**Mus musculus Skap2 (Src kinase-associated phosphoprotein 2)**

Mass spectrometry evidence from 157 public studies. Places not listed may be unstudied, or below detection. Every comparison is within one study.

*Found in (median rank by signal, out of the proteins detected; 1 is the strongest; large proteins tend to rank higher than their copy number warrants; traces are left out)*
• Hoxb8-derived neutrophils [#250 of 3900 (1 study)]
• bone marrow neutrophils [#270 of 3700 (4 studies, 220 to 440)]
• lung neutrophils [#310 of 4000 (2 studies, 260 to 360)]
• splenic red pulp macrophages [#620 of 6400 (1 study)]
• cultured microglia [#750 of 7000 (1 study)]
• synovial fluid [#480 of 2000 (1 study)]
• N9 microglia [#910 of 6300 (1 study)]
• bone marrow inflammatory monocytes [#950 of 6700 (1 study)]
• mast cells [#950 of 6600 (1 study)]
• Hoxb8-derived macrophages [#850 of 5100 (2 studies, 700 to 1000)]
• peritoneal macrophages [#1000 of 6800 (1 study)]
• spinal cord macrophages [#1100 of 8400 (1 study)]
• preosteoclasts [#1100 of 5600 (1 study)]
• bone marrow-derived macrophages [#920 of 3600 (13 studies, middle half 820 to 1100)]
• blood myeloid cells [#1200 of 6000 (1 study)]
• AML cells [#1300 of 5600 (1 study)]
• macrophages [#1300 of 5500 (2 studies, 850 to 1700)]
• bone marrow monocytes [#1100 of 4100 (1 study)]
• forearm bone [#1500 of 6400 (1 study)]
• peritoneal mast cells [#1300 of 4700 (1 study)]
• femur [#1500 of 6200 (1 study)]
• pelvis [#1500 of 6100 (1 study)]
• immortalized bone marrow-derived macrophages [#1300 of 4400 (5 studies, 690 to 3300)]
• colon tuft cells [#570 of 830 (1 study)]
• monocytic MDSCs [#880 of 1900 (1 study)]
• bone marrow-derived macrophages (Mus musculus with Mycobacterium avium) [#980 of 2100 (1 study)]
• bone marrow [#1400 of 4400 (4 studies, 1100 to 1600)]
• peritoneal exudate cells [#1500 of 4700 (1 study)]
• microglia [#1600 of 5600 (10 studies, middle half 1500 to 1800)]
• calvaria [#1600 of 4600 (1 study)]
• J774A.1 cells [#1800 of 5900 (1 study)]
• blood basophils [#1400 of 3700 (1 study)]
• bone marrow-derived dendritic cells [#1400 of 3200 (1 study)]
• lineage-negative bone marrow cells [#1600 of 4000 (1 study)]
• spleen [#2100 of 7000 (10 studies, middle half 1900 to 2700)]
• kidney abscess (Mus musculus with Staphylococcus aureus) [#1200 of 2100 (1 study)]
• reticulocytes [#1300 of 2500 (1 study)]
• abscess interface (Mus musculus with Staphylococcus aureus) [#1400 of 2200 (1 study)]
• BMA3.1A7 cells [#2200 of 5500 (1 study)]
• leukemia stem cells [#2300 of 6100 (2 studies, 2200 to 2400)]
• BV-2 cells [#2400 of 6200 (3 studies, 1500 to 4000)]
• RAW264.7 cells [#2200 of 5100 (4 studies, 730 to 3500)]
• gonadal white adipocytes [#2800 of 7600 (1 study)]
• Ba/F3 cells [#2300 of 5300 (2 studies, 1400 to 3300)]
• striatum [#2900 of 7800 (1 study)]
• IMG microglial cells [#2900 of 7700 (2 studies, 2800 to 3000)]
• Th2 cells [#2900 of 7200 (2 studies, 1900 to 3900)]
• osteoclasts [#2000 of 3400 (1 study)]
• immortalized macrophages [#2400 of 4900 (1 study)]
• RAW264.7 cells (Mus musculus with Streptococcus suis) [#1900 of 2800 (1 study)]
• saliva [#1900 of 2700 (1 study)]
• natural killer cells [#2500 of 4600 (2 studies, 2300 to 2700)]
• NCU10K cells [#2200 of 3600 (1 study)]
• Hoxb8 progenitor cells [#2700 of 4800 (1 study)]
• lung [#3200 of 6000 (4 studies, 1600 to 5100)]
• preMegE bone marrow progenitors [#2700 of 4200 (1 study)]
• blood progenitor cells [#4000 of 8300 (1 study)]
• full-grown oocytes [#2900 of 4200 (1 study)]
• heart [#3500 of 5900 (3 studies, 2100 to 4100)]
• CD4+ T cells [#3900 of 7100 (6 studies, 2800 to 5100)]
• T cells [#3300 of 5100 (2 studies, 2400 to 4100)]
• γδT17 cells [#3700 of 6100 (1 study)]
• colon epithelial cells [#4200 of 7700 (1 study)]
• hippocampus [#4000 of 6800 (1 study)]
• Th17 cells [#3800 of 6000 (1 study)]
• lymph node T cells [#4100 of 7000 (1 study)]
• lung tumor [#3700 of 5500 (1 study)]
• liver [#4200 of 6800 (13 studies, middle half 3800 to 4500)]
• cerebral cortex [#4200 of 6800 (1 study)]
• neuroblastoma tumor [#4700 of 8200 (2 studies, 4000 to 5400)]
• colon [#4500 of 7500 (3 studies, 2100 to 5100)]
• cortex [#4200 of 6700 (1 study)]
• adipose tissue [#4500 of 6500 (1 study)]
• glomeruli [#5900 of 9700 (1 study)]
• intestine [#5400 of 7800 (2 studies, 5100 to 5600)]
• embryonic fibroblasts [#5700 of 8800 (1 study)]

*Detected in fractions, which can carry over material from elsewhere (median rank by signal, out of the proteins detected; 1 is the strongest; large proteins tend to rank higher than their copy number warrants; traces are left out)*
• blood serum, depleted of abundant proteins [#260 of 1700 (2 studies, 190 to 330)]
• bone marrow neutrophils, neutrophil extracellular traps [#500 of 4600 (1 study)]
• bone marrow, cytoplasm [#920 of 7300 (1 study)]
• MH-S cells, extracellular vesicles [#730 of 4300 (1 study)]
• bone marrow-derived macrophages, phagosomes [#560 of 2100 (1 study)]
• bone marrow neutrophils, neutrophil extracellular traps (Mus musculus with SFTS virus) [#840 of 4200 (1 study)]
• bone marrow, membranes [#2000 of 8500 (1 study)]

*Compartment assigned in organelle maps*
• plasma membrane (UniProt gives cytoplasm) [liver]

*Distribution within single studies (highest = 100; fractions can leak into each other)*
• cultured microglia 100, microglia 17, BV-2 cells 14
• bone marrow 100, spleen 81, small intestine 36, lung 31, down to large intestine 21

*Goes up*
• LPS (48 h) vs untreated, wild type — bone marrow-derived macrophages from mice — 1.9-fold (n=3)
• LPS (48 h) vs unchallenged, wild type mice — bronchoalveolar lavage fluid of mice — 6-fold
• DSS colitis day 10 vs healthy — decellularized extracellular matrix of colon from mice — 3-fold (n=5)
• wild-type C. rodentium-attached cells (6 dpi) vs uninfected — EpCAM+ colonic epithelial cells sorted from distal colon of C57BL/6 mice — 2.3-fold (n=3)
• CRM12 C. rodentium-attached cells (6 dpi) vs uninfected — EpCAM+ colonic epithelial cells sorted from distal colon of C57BL/6 mice — 1.9-fold (n=3)
• C. rodentium-attached vs non-attached cells, wild-type infection at 6 dpi — EpCAM+ colonic epithelial cells sorted from distal colon of C57BL/6 mice — 1.8-fold (n=3)
• treated vs untreated — distal colon of mice — 2.3-fold (n=8)
• spared nerve injury vs sham, 10 days after surgery — L3-5 dorsal root ganglia of 12-week-old male mice — 2-fold (n=6)
• spared nerve injury vs sham, 14 days after surgery — L3-5 dorsal root ganglia of 4-week-old female mice — 1.6-fold (n=5)
• spared nerve injury vs sham, 14 days after surgery — L3-5 dorsal root ganglia of 12-week-old female mice — 1.7-fold (n=5)
• 8 weeks high-fat diet vs 8 weeks regular chow — epididymal visceral white adipose tissue of mice — quantified only in HFD 8 wk (n=5)
• 4 weeks high-fat diet then 4 weeks chow vs 8 weeks regular chow — epididymal visceral white adipose tissue of mice — quantified only in HFD then chow (n=5)
• medium from Atg7 knockout adipocytes vs medium from wild type adipocytes, both on high-fat diet — medium conditioned for 24 h by gonadal white adipose tissue adipocytes from high-fat-diet-fed mice — 1.5-fold (n=4)
• day 4 neutrophils vs day 0 progenitors, control cells — neutrophils differentiated from mouse Hoxb8 cells for 4 days vs mouse Hoxb8 cell-derived progenitors, before differentiation — 22-fold (n=3)
• LPS (24 h) vs untreated, in wild type cells — immortalized adult-derived mouse microglial (IMG) cells — 1.6-fold (n=3)
• LPS (24 h) vs untreated, in Kdm5b knockout cells — immortalized adult-derived mouse microglial (IMG) cells — 1.9-fold (n=3)
• Pam3CSK4 (100 ng/mL, 6 h) vs untreated — immortalized bone-marrow-derived macrophages from mice — 2.2-fold (n=3)
• extracellular Kdo2-lipid A (1 ng/mL, 24 h) vs untreated — immortalized bone-marrow-derived macrophages from mice — 1.6-fold (n=3)
• transfected Kdo2-lipid A (1 ng/mL, 24 h) vs untreated — immortalized bone-marrow-derived macrophages from mice — 1.7-fold (n=3)
• Pam3CSK4 priming then transfected Kdo2-lipid A vs untreated — immortalized bone-marrow-derived macrophages from mice — 2-fold (n=3)
• Pam3CSK4 priming then transfected lipid IVa vs untreated — immortalized bone-marrow-derived macrophages from mice — 2.2-fold (n=3)
• LPS (24 h) vs untreated — immortalized mouse macrophages (wild type) — 2.2-fold (n=3)
• LPS (24 h) vs untreated, in MARCKS knockout cells — immortalized mouse macrophages with CRISPR MARCKS knockout — 1.8-fold (n=3)
• CCl4 vs olive oil control — liver of male C57BL/6 mice — 1.3-fold (n=3)
• hepatocyte Tsc1 knockout with RagA GTP vs wild type — livers of adult female mice after 24 h fasting — 1.3-fold (n=4)
• high-fat diet vs normal chow diet — liver of mice — 1.5-fold (n=8)
• Neisseria OMVs (50 µg/mL, 24 h) vs PBS — mouse macrophages in culture — 1.5-fold (n=3)
• IgE and IL-33 vs untreated — cultured primary mouse mast cells — 1.9-fold (n=4)
• IL-4 and IL-33 vs untreated — cultured primary mouse mast cells — 1.9-fold (n=4)
• IgE, IL-4 and IL-33 vs untreated — cultured primary mouse mast cells — 1.8-fold (n=4)
• CpG vs mock — MutuDC dendritic cell line from mouse — 4-fold (n=3)
• cerulein-induced acute pancreatitis vs sham — pancreas of mice — 2.2-fold (n=6)
• treated vs untreated — proximal colon of mice — 2.9-fold (n=8)
• LPS vs untreated, in ROSA control knockout cells — RAW264.7-Dox-Cas9 mouse macrophage cells with Cas9 induced by doxycycline — 1.7-fold (n=3)
• Pkp2 conditional knockout vs control — right ventricle of mice — 1.3-fold (n=5)
• spared nerve injury vs sham surgery, 14 days after — sciatic nerve of 4-week-old female mice — quantified only in female 4w SNI d14 (n=5)
• imiquimod with vehicle gel vs vehicle gel only — back skin of adult mice — 5.8-fold (n=6)
• 4 weeks vs 1 week of age — spleen of C57BL/6J mice — 1.5-fold (n=10)
• hypoxia vs normoxia, wild type — murine T cells — 1.6-fold (n=4)
• high-fat diet vs control diet — visceral white adipose tissue of adult male C57BL/6 mice — quantified only in HFD (n=6)

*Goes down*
• Myc knockout vs control — splenic follicular B cells from mice, sorted and activated in culture with anti-IgM and IL-4 for 24 h — 2.5-fold (n=3)
• Dot1l knockout vs wild type — mouse CD8 T cells activated and expanded in culture for 8 days — 1.6-fold (n=4)
• SGC-0946 vs DMSO — mouse CD8 T cells activated and expanded in culture for 8 days — 1.9-fold (n=4)
• CD3/CD28 stimulation for 48 h vs not stimulated, Foxk1 knockout — CD8+ T cells from wild-type mice — 1.9-fold (n=4)
• NPLC0393 vs no NPLC0393, both with CCl4 — liver of male C57BL/6 mice — 1.3-fold (n=3)
• Ndufs4 knockout vs non-targeting control — allograft tumors of mouse melanoma cells grown in C57BL/6 mice — 1.4-fold (n=4)
• 8F mini-oocytes (day 21) vs in vivo fully grown oocytes — oocyte-like cells (mini-oocytes) induced in culture from mouse embryonic stem cells vs fully grown oocytes collected from ovaries of mice — 2.9-fold (n=3)
• zileuton vs vehicle gel, both with imiquimod — back skin of adult mice — 1.6-fold (n=6)
• cligosiban vs vehicle gel, both with imiquimod — back skin of adult mice — 1.6-fold (n=6)

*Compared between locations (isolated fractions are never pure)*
• CD11b-high vs CD11b-low precursors, both from control mice — Mus musculus bone marrow monocytes — 1.5-fold higher (n=4)
• tuft cells vs secretory progenitors and deep crypt secretory cells — Mus musculus — quantified only in Tuft (n=3)
• abscess vs cortex, 4 days post infection — Mus musculus — quantified only in Abscess 4 dpi (n=3)
• lung vs liver, ZT7 — Mus musculus nuclear extract — 4.2-fold higher (n=3)
• lung vs liver, ZT10 — Mus musculus nuclear extract — 6.6-fold higher (n=3)
• pDC vs cDC1 — Mus musculus — 3.7-fold higher (n=4)
• pDC vs cDC2 — Mus musculus — 1.6-fold higher (n=4)
• preCFU-E vs preMegE, both wild type — Mus musculus — 1.8-fold lower (n=3)

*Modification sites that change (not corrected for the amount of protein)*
• S247 phosphorylation (Q3UND0): JAK2 V617F vs wild-type JAK2, both untreated — mouse Ba/F3 pro-B cells expressing JAK2 — 6.2-fold higher (n=4)
• S247 phosphorylation (Q3UND0): ruxolitinib and EPO vs EPO alone, wild-type JAK2 — mouse Ba/F3 pro-B cells expressing JAK2 — 2.5-fold lower (n=4)
• S247 phosphorylation (Q3UND0): quizartinib (24 h) vs untreated — mouse Ba/F3 cells expressing FLT3-ITD with the insertion in the juxtamembrane domain — 2.1-fold lower (n=4)
• S248 phosphorylation (Q3UND0): ruxolitinib and EPO vs EPO alone, wild-type JAK2 — mouse Ba/F3 pro-B cells expressing JAK2 — quantified only in WT EPO (n=4)
• S5 phosphorylation (Q3UND0): JAK2 V617F vs wild-type JAK2, both untreated — mouse Ba/F3 pro-B cells expressing JAK2 — 3.4-fold higher (n=4)
• S5 phosphorylation (Q3UND0): EPO vs untreated, wild-type JAK2 — mouse Ba/F3 pro-B cells expressing JAK2 — 2.5-fold higher (n=4)
• S5 phosphorylation (Q3UND0): ruxolitinib and EPO vs EPO alone, wild-type JAK2 — mouse Ba/F3 pro-B cells expressing JAK2 — 3.2-fold lower (n=4)
• S5 phosphorylation (Q3UND0): quizartinib (1.5 h) vs untreated — mouse Ba/F3 cells expressing FLT3-ITD with the insertion in the juxtamembrane domain — 2.8-fold lower (n=4)
• S8 phosphorylation (Q3UND0): JAK2 V617F vs wild-type JAK2, both untreated — mouse Ba/F3 pro-B cells expressing JAK2 — 4.6-fold higher (n=4)
• S8 phosphorylation (Q3UND0): EPO vs untreated, wild-type JAK2 — mouse Ba/F3 pro-B cells expressing JAK2 — 5.8-fold higher (n=4)
• S8 phosphorylation (Q3UND0): MEK inhibitor vs DMSO — mouse Ba/F3 pro-B cells expressing JAK2 V617F — quantified only in DMSO (n=4)
• S87 phosphorylation (Q3UND0): ruxolitinib and EPO vs EPO alone, wild-type JAK2 — mouse Ba/F3 pro-B cells expressing JAK2 — 2.2-fold lower (n=4)
• Y197 phosphorylation (Q3UND0): partial hepatectomy vs control — liver of mice — 1.9-fold higher (n=7)